# atpD – ATP synthase subunit beta in Roseburia intestinalis

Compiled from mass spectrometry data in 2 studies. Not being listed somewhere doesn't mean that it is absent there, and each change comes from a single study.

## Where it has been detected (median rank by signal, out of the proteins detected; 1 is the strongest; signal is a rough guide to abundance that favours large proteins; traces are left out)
cultured cells; no. 36 of 1600 (2 studies, 32 to 41)

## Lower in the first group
Roseburia intestinalis cultures grown anaerobically in mGAM medium; duloxetine vs DMSO control: 1.4× (n=3)
Roseburia intestinalis cultures grown anaerobically in mGAM medium; duloxetine plus isosteviol vs DMSO control: 1.7× (n=3)